Arabidopsis thaliana Copia-like retroelement pol polyprotein (At4g26210)

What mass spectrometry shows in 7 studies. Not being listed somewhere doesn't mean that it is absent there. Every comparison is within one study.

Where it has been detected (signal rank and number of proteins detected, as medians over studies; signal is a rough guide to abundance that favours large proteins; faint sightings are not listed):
- dry seed — rank 1000 of 2800 (1 study)
- root — rank 2800 of 4800 (1 study)
- whole plant — rank 3900 of 6500 (3 studies, 2700 to 4400)
- seed — rank 4200 of 7800 (1 study)

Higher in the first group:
- leaves of mature rosette of Arabidopsis thaliana | ciaf1-1 mutant vs wild type Col-0 | 1.3-fold (n=2)